== PP_3406 Acetyltransferase, GNAT family in Pseudomonas putida ==

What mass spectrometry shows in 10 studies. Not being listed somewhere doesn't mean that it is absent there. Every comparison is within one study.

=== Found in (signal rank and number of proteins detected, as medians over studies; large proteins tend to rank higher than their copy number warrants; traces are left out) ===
  cultured cells; no. 1200 of 2100 (9 studies, middle half 1000 to 1400)

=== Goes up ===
  24 h vs 8 h in tubes — Pseudomonas putida KT2440 engineered strain 2595 — 2.1x (n=3)
  CRISPRi PP_0814+PP_0815+PP_1506 vs control strain — Pseudomonas putida KT2440 CRISPRi strains engineered for isoprenol production — 1.9x (n=3)
  30 mM NaF vs no NaF in PP_3125 deletion — Pseudomonas putida KT2440 cells in early exponential growth — 1.8x (n=3)

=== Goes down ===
  p-coumarate added to D-alanine and L-malate vs D-alanine and L-malate alone — engineered Pseudomonas putida KT2440 strain grown in M9 minimal medium — 2.1x (n=3)
  acetate vs glucose as carbon source — Pseudomonas putida KT2440 wild-type strain cultures — 2.3x (n=3)
  evolved strain LSM1 vs parental strain JE3692, both in glucose minimal medium — cells of engineered Pseudomonas putida KT2440 strains — 1.6x (n=4)
  CRISPRi PP_0368+PP_0751+PP_0813 vs control strain — Pseudomonas putida KT2440 CRISPRi strains engineered for isoprenol production — 1.6x (n=3)
  CRISPRi PP_0368+PP_0812+PP_0814 vs control strain — Pseudomonas putida KT2440 CRISPRi strains engineered for isoprenol production — 1.8x (n=3)
  CRISPRi PP_0812+PP_0813+PP_0814 vs control strain — Pseudomonas putida KT2440 CRISPRi strains engineered for isoprenol production — 1.9x (n=3)